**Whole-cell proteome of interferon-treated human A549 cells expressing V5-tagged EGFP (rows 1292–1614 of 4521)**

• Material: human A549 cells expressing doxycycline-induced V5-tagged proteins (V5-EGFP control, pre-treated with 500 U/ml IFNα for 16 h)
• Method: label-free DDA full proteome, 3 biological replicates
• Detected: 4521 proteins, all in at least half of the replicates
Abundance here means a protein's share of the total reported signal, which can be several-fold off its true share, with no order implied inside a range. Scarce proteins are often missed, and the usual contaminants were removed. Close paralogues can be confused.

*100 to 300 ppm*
Putative protein-lysine deacylase ABHD14B (ABHD14B); Disintegrin and metalloproteinase domain-containing protein 10 (ADAM10); Proteasomal ubiquitin receptor ADRM1 (ADRM1); Adenylosuccinate lyase (ADSL); Arf-GAP domain and FG repeat-containing protein 1 (AGFG1); Alpha-aminoadipic semialdehyde dehydrogenase (ALDH7A1); AP-3 complex subunit beta-1 (AP3B1); Acylamino-acid-releasing enzyme (APEH); Sodium/potassium-transporting ATPase subunit beta-3 (ATP1B3); Lipid droplet-regulating VLDL assembly factor AUP1 (AUP1); Ribosome biogenesis protein BOP1 (BOP1); Coiled-coil domain-containing protein 124 (CCDC124).
Coiled-coil domain-containing protein 6 (CCDC6); CD9 antigen (CD9); Cell adhesion molecule CEACAM1 (CEACAM1); Cold-inducible RNA-binding protein (CIRBP); Cytochrome c oxidase assembly factor 6 homolog (COA6); Coatomer subunit gamma-2 (COPG2); C-terminal-binding protein 2 (CTBP2); NADH-cytochrome b5 reductase 3 (CYB5R3); Death-associated protein 1 (DAP); Aspartate--tRNA ligase, mitochondrial (DARS2); DnaJ homolog subfamily C member 7 (DNAJC7); Dynamin-1-like protein (DNM1L).
D-aminoacyl-tRNA deacylase 1 (DTD1); Cytoplasmic dynein 1 light intermediate chain 1 (DYNC1LI1); Eukaryotic translation elongation factor 1 epsilon-1 (EEF1E1); Echinoderm microtubule-associated protein-like 4 (EML4); Protein FAM107B (FAM107B); Protein FAM50A (FAM50A); Flotillin-2 (FLOT2); Ketosamine-3-kinase (FN3KRP); Ferritin light chain (FTL); Galactokinase (GALK1); 1,4-alpha-glucan-branching enzyme (GBE1); Glutamate--cysteine ligase catalytic subunit (GCLC).
ATPase GET3 (GET3); Gamma-glutamylcyclotransferase (GGCT); Vesicle transport protein GOT1B (GOLT1B); Golgi-associated PDZ and coiled-coil motif-containing protein (GOPC); Retinoic acid-induced protein 3 (GPRC5A); G-rich sequence factor 1 (GRSF1); Histone H1.0 (H1-0); Beta-hexosaminidase subunit alpha (HEXA); Heterogeneous nuclear ribonucleoprotein H2 (HNRNPH2); Hydroxysteroid dehydrogenase-like protein 2 (HSDL2); 17S U2 SnRNP complex component HTATSF1 (HTATSF1); Interferon-induced transmembrane protein 3 (IFITM3).
Immunoglobulin-binding protein 1 (IGBP1); Inhibitor of nuclear factor kappa-B kinase-interacting protein (IKBIP); IST1 homolog (IST1); Kinesin-like protein KIF23 (KIF23); Importin subunit alpha-5 (KPNA1); Ragulator complex protein LAMTOR1 (LAMTOR1); Protein LSM12 (LSM12); Cation-dependent mannose-6-phosphate receptor (M6PR); Methionine adenosyltransferase 2 subunit beta (MAT2B); Mitochondrial antiviral-signaling protein (MAVS); Muscleblind-like protein 1 (MBNL1); Malectin (MLEC).
mRNA turnover protein 4 homolog (MRTO4); Microtubule cross-linking factor 1 (MTCL1); Myeloid-derived growth factor (MYDGF); NADH dehydrogenase [ubiquinone] 1 alpha subcomplex subunit 6 (NDUFA6); NADH dehydrogenase [ubiquinone] iron-sulfur protein 5 (NDUFS5); NF-kappa-B-repressing factor (NKRF); Nuclear protein localization protein 4 homolog (NPLOC4); Vesicle-fusing ATPase (NSF); 2'-5'-oligoadenylate synthase 2 (OAS2); 2-oxoglutarate dehydrogenase complex component E1 (OGDH); Protein kinase C and casein kinase substrate in neurons protein 2 (PACSIN2); Lymphokine-activated killer T-cell-originated protein kinase (PBK).
Protein pelota homolog (PELO); Serine/threonine-protein kinase PLK1 (PLK1); GDP-fucose protein O-fucosyltransferase 1 (POFUT1); Serine/threonine-protein phosphatase PP1-beta catalytic subunit (PPP1CB); Serine/threonine-protein phosphatase 6 catalytic subunit (PPP6C); Pre-mRNA-processing factor 6 (PRPF6); Ribose-phosphate pyrophosphokinase 2 (PRPS2); Phosphoribosyl pyrophosphate synthase-associated protein 2 (PRPSAP2); Protein PRRC1 (PRRC1); Proteasome inhibitor PI31 subunit (PSMF1); Serine/threonine-protein phosphatase 2A activator (PTPA); Putative peptidyl-tRNA hydrolase PTRHD1 (PTRHD1).
RNA-binding protein 25 (RBM25); Protein RCC2 (RCC2); Retinol dehydrogenase 11 (RDH11); Rho-related GTP-binding protein RhoG (RHOG); Replication protein A 14 kDa subunit (RPA3); Secretory carrier-associated membrane protein 1 (SCAMP1); Syndecan-1 (SDC1); Protein transport protein Sec31A (SEC31A); Signal peptidase complex subunit 3 (SPCS3); Tapasin (TAPBP); Mitochondrial import inner membrane translocase subunit Tim10 (TIMM10); Transmembrane protein 33 (TMEM33).
Transmembrane protein 43 (TMEM43); 182 kDa tankyrase-1-binding protein (TNKS1BP1); Mitochondrial import receptor subunit TOM22 homolog (TOMM22); CCA tRNA nucleotidyltransferase 1, mitochondrial (TRNT1); Thioredoxin domain-containing protein 12 (TXNDC12); Thymidine phosphorylase (TYMP); Ubiquitin-conjugating enzyme E2 A (UBE2A); Nucleolar transcription factor 1 (UBTF); Ubiquitin carboxyl-terminal hydrolase 39 (USP39); Protein YIPF5 (YIPF5); YTH domain-containing family protein 3 (YTHDF3).

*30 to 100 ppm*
Alpha- and gamma-adaptin-binding protein p34 (AAGAB); ATP-binding cassette sub-family F member 1 (ABCF1); Acetyl-CoA carboxylase 1 (ACACA); Medium-chain specific acyl-CoA dehydrogenase, mitochondrial (ACADM); Acetyl-CoA acetyltransferase, cytosolic (ACAT2); Apoptotic chromatin condensation inducer in the nucleus (ACIN1); Mitochondrial inner membrane m-AAA protease component AFG3L2 (AFG3L2); S-adenosylhomocysteine hydrolase-like protein 1 (AHCYL1); Adenylate kinase isoenzyme 1 (AK1); Proline-rich AKT1 substrate 1 (AKT1S1); Aldehyde dehydrogenase family 16 member A1 (ALDH16A1); AP-2 complex subunit mu (AP2M1); ADP-ribosylation factor GTPase-activating protein 1 (ARFGAP1); ADP-ribosylation factor-like protein 8B (ARL8B); Plasma membrane calcium-transporting ATPase 1 (ATP2B1); ATP synthase F(0) complex subunit e, mitochondrial (ATP5ME); V-type proton ATPase subunit B, brain isoform (ATP6V1B2); V-type proton ATPase subunit E 1 (ATP6V1E1); Large proline-rich protein BAG6 (BAG6); CD2 antigen cytoplasmic tail-binding protein 2 (CD2BP2); Translation initiation factor eIF2 assembly protein (CDC123); Phosphatidate cytidylyltransferase 2 (CDS2); Chromodomain-helicase-DNA-binding protein 4 (CHD4).
CDGSH iron-sulfur domain-containing protein 1 (CISD1); Cytoskeleton-associated protein 5 (CKAP5); ATP-dependent clpX-like chaperone, mitochondrial (CLPX); Clustered mitochondria protein homolog (CLUH); Catechol O-methyltransferase (COMT); COP9 signalosome complex subunit 2 (COPS2); Oxygen-dependent coproporphyrinogen-III oxidase, mitochondrial (CPOX); Carnitine O-palmitoyltransferase 1, liver isoform (CPT1A); Cysteine-rich protein 2 (CRIP2); RNA polymerase II subunit A C-terminal domain phosphatase (CTDP1); Catenin beta-1 (CTNNB1); Dipeptidyl peptidase 1 (CTSC); Procathepsin L (CTSL); Cullin-4B (CUL4B); Cytoplasmic FMR1-interacting protein 1 (CYFIP1); CXXC motif containing zinc binding protein (CZIB); Dolichyl-diphosphooligosaccharide--protein glycosyltransferase subunit DAD1 (DAD1); N(G),N(G)-dimethylarginine dimethylaminohydrolase 1 (DDAH1); ATP-dependent RNA helicase DDX18 (DDX18); ATP-dependent RNA helicase DDX19A (DDX19A); ATP-dependent RNA helicase DDX24 (DDX24); Dihydrofolate reductase (DHFR); Dehydrogenase/reductase SDR family member 7 (DHRS7).
Putative ATP-dependent RNA helicase DHX57 (DHX57); Protein diaphanous homolog 1 (DIAPH1); Dihydrolipoyllysine-residue acetyltransferase component of pyruvate dehydrogenase complex, mitochondrial (DLAT); DnaJ homolog subfamily A member 4 (DNAJA4); DnaJ homolog subfamily B member 12 (DNAJB12); Developmentally-regulated GTP-binding protein 1 (DRG1); E3 ubiquitin-protein ligase DTX3L (DTX3L); Cytoplasmic dynein 1 light intermediate chain 2 (DYNC1LI2); Probable rRNA-processing protein EBP2 (EBNA1BP2); Eukaryotic initiation factor 4A-II (EIF4A2); Eukaryotic translation initiation factor 4E-binding protein 1 (EIF4EBP1); Endoplasmic reticulum membrane protein complex subunit 7 (EMC7); Protein enabled homolog (ENAH); Epidermal growth factor receptor kinase substrate 8-like protein 2 (EPS8L2); Endoplasmic reticulum resident protein 44 (ERP44); Exocyst complex component 4 (EXOC4); Acyl-CoA (8-3)-desaturase (FADS1); Protein FAM98A (FAM98A); Peptidyl-prolyl cis-trans isomerase FKBP9 (FKBP9); pre-rRNA 2'-O-ribose RNA methyltransferase FTSJ3 (FTSJ3); Glutamine amidotransferase-like class 1 domain-containing protein 3, mitochondrial (GATD3); Golgi apparatus protein 1 (GLG1); Glia maturation factor beta (GMFB).
Guanine nucleotide-binding protein G(i) subunit alpha-1 (GNAI1); Golgin subfamily A member 3 (GOLGA3); Glutamate-rich WD repeat-containing protein 1 (GRWD1); Histone acetyltransferase type B catalytic subunit (HAT1); Hepatocyte growth factor-regulated tyrosine kinase substrate (HGS); HLA class I histocompatibility antigen, B alpha chain (HLA-B); Hemicentin-1 (HMCN1); Heat shock factor-binding protein 1 (HSBP1); Isopentenyl-diphosphate Delta-isomerase 1 (IDI1); Scaffold protein ILK (ILK); Importin-9 (IPO9); Integrin alpha-6 (ITGA6); Alpha-ketoglutarate dehydrogenase component 4 (KGD4); Ragulator complex protein LAMTOR5 (LAMTOR5); LIM and senescent cell antigen-like-containing domain protein 1 (LIMS1); U6 snRNA-associated Sm-like protein LSm2 (LSM2); U6 snRNA-associated Sm-like protein LSm3 (LSM3); Luc7-like protein 3 (LUC7L3); Melanoma-associated antigen D2 (MAGED2); Mitogen-activated protein kinase 1 (MAPK1); Methylcrotonoyl-CoA carboxylase beta chain, mitochondrial (MCCC2); Mitochondrial fission factor (MFF); 3-mercaptopyruvate sulfurtransferase (MPST).
Large ribosomal subunit protein mL46 (MRPL46); Large ribosomal subunit protein mL49 (MRPL49); Small ribosomal subunit protein bS1m (MRPS28); Small ribosomal subunit protein mS35 (MRPS35); Cytochrome b (MT-CYB); Mitochondrial carrier homolog 2 (MTCH2); Protein LYRIC (MTDH); Exosome RNA helicase MTR4 (MTREX); Metaxin-1 (MTX1); Metaxin-2 (MTX2); MYG1 exonuclease (MYG1); Myosin-14 (MYH14); N-acetyl-D-glucosamine kinase (NAGK); Nuclear cap-binding protein subunit 1 (NCBP1); NADH dehydrogenase [ubiquinone] 1 alpha subcomplex subunit 10, mitochondrial (NDUFA10); NADH dehydrogenase [ubiquinone] 1 beta subcomplex subunit 4 (NDUFB4); NADH dehydrogenase [ubiquinone] iron-sulfur protein 8, mitochondrial (NDUFS8); MKI67 FHA domain-interacting nucleolar phosphoprotein (NIFK); N-myc-interactor (NMI); Ribosyldihydronicotinamide dehydrogenase [quinone] (NQO2); Neuronal cell adhesion molecule (NRCAM); OCIA domain-containing protein 1 (OCIAD1); Serine/threonine-protein kinase PAK 2 (PAK2).
Serine/threonine-protein kinase PAK 4 (PAK4); Palladin (PALLD); Protein mono-ADP-ribosyltransferase PARP10 (PARP10); Prenylcysteine oxidase 1 (PCYOX1); Phosphoacetylglucosamine mutase (PGM3); PHD finger-like domain-containing protein 5A (PHF5A); Phosphatidylinositol-binding clathrin assembly protein (PICALM); GPI-anchor transamidase component PIGS (PIGS); Peptidyl-prolyl cis-trans isomerase NIMA-interacting 1 (PIN1); DNA-directed RNA polymerases I, II, and III subunit RPABC3 (POLR2H); Protein phosphatase 1 regulatory subunit 14B (PPP1R14B); Serine/threonine-protein phosphatase 6 regulatory subunit 2 (PPP6R2); cAMP-dependent protein kinase type I-alpha regulatory subunit (PRKAR1A); Pre-mRNA-processing factor 40 homolog A (PRPF40A); Proteasome subunit beta type-10 (PSMB10); Proteasome subunit beta type-8 (PSMB8); 26S proteasome non-ATPase regulatory subunit 5 (PSMD5); 26S proteasome non-ATPase regulatory subunit 9 (PSMD9); Prostaglandin E synthase (PTGES); Peptidyl-tRNA hydrolase 2, mitochondrial (PTRH2); Pumilio homolog 3 (PUM3); Poliovirus receptor (PVR); Pyrroline-5-carboxylate reductase 1, mitochondrial (PYCR1).
Dihydropteridine reductase (QDPR); Ras-related protein Rab-21 (RAB21); Ras-related protein Rab-34 (RAB34); RNA-binding protein 12 (RBM12); Splicing factor 45 (RBM17); ATP-dependent DNA helicase Q1 (RECQL); GTP-binding protein Rheb (RHEB); Antiviral innate immune response receptor RIG-I (RIGI); RNA-binding protein RO60 (RO60); Ribosomal protein eL22-like (RPL22L1); Ribosomal protein uL30-like (RPL7L1); Ras-related protein R-Ras (RRAS); Ribosome biogenesis regulatory protein homolog (RRS1); Sorting and assembly machinery component 50 homolog (SAMM50); Small COPII coat GTPase SAR1B (SAR1B); Serine--tRNA ligase, mitochondrial (SARS2); Ribosome maturation protein SBDS (SBDS); Lysosome membrane protein 2 (SCARB2); Protein SCO2 homolog, mitochondrial (SCO2); Secernin-1 (SCRN1); 45 kDa calcium-binding protein (SDF4); Protein transport protein Sec24C (SEC24C); Protein transport protein Sec61 subunit alpha isoform 1 (SEC61A1).
Small EDRK-rich factor 2 (SERF2); Splicing factor 3A subunit 2 (SF3A2); Splicing factor 3B subunit 4 (SF3B4); Splicing factor 3B subunit 5 (SF3B5); Small glutamine-rich tetratricopeptide repeat-containing protein alpha (SGTA); Electrogenic aspartate/glutamate antiporter SLC25A13, mitochondrial (SLC25A13); Mothers against decapentaplegic homolog 2 (SMAD2); SWI/SNF-related matrix-associated actin-dependent regulator of chromatin subfamily A member 5 (SMARCA5); Structural maintenance of chromosomes protein 4 (SMC4); WD40 repeat-containing protein SMU1 (SMU1); Sorting nexin-1 (SNX1); Sorting nexin-5 (SNX5); Sorting nexin-6 (SNX6); Signal peptidase complex subunit 1 (SPCS1); Mitochondrial inner membrane m-AAA protease component paraplegin (SPG7); Signal recognition particle subunit SRP54 (SRP54); Signal recognition particle receptor subunit beta (SRPRB); Serine/arginine-rich splicing factor 10 (SRSF10); Serine/arginine-rich splicing factor 5 (SRSF5); Double-stranded RNA-binding protein Staufen homolog 1 (STAU1); Stromal interaction molecule 1 (STIM1); Serine/threonine-protein kinase 24 (STK24); Dolichyl-diphosphooligosaccharide--protein glycosyltransferase subunit STT3B (STT3B).
E3 ubiquitin-protein ligase CHIP (STUB1); Surfeit locus protein 4 (SURF4); FAST kinase domain-containing protein 4 (TBRG4); Transcription elongation regulator 1 (TCERG1); Testin (TES); Calcineurin B homologous protein 3 (TESC); TIR domain-containing adapter molecule 2 (TICAM2/TMED7); Mitochondrial import inner membrane translocase subunit Tim9 (TIMM9); Thymidine kinase, cytosolic (TK1); Triokinase/FMN cyclase (TKFC); Transmembrane emp24 domain-containing protein 4 (TMED4); Transmembrane protein 256 (TMEM256); Thioredoxin-related transmembrane protein 2 (TMX2); Transportin-3 (TNPO3); Tensin-3 (TNS3); DNA topoisomerase 2-beta (TOP2B); Torsin-1A-interacting protein 2 (TOR1AIP2); Zinc finger protein RFP (TRIM27); Cdc42-interacting protein 4 (TRIP10); Translin-associated protein X (TSNAX); Pre-rRNA-processing protein TSR1 homolog (TSR1); Tubulin--tyrosine ligase-like protein 12 (TTLL12); Ubiquitin-conjugating enzyme E2 variant 2 (UBE2V2).
E3 ubiquitin-protein ligase UBR4 (UBR4); UBX domain-containing protein 1 (UBXN1); Ubiquitin carboxyl-terminal hydrolase isozyme L3 (UCHL3); Ubiquitin recognition factor in ER-associated degradation protein 1 (UFD1); Uridine 5'-monophosphate synthase (UMPS); WW domain-binding protein 11 (WBP11); WD repeat-containing protein 18 (WDR18); Synaptobrevin homolog YKT6 (YKT6); Protein ZNRD2 (ZNRD2).